== Non-specific lipid transfer protein GPI-anchored 21 (LTPG21) in Arabidopsis thaliana [Q1G2Y5] ==

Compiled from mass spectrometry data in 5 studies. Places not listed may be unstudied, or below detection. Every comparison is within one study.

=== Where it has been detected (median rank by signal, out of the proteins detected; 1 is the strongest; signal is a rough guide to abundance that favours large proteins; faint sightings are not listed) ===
seed: no. 370 of 7800 (1 study)
dry seed: no. 1200 of 2800 (1 study)
seedling: no. 2500 of 5800 (2 studies, 1800 to 3300)

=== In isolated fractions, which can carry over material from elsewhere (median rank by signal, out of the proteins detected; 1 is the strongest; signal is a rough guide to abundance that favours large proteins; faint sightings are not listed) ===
seed, polysomes: no. 1900 of 6400 (1 study)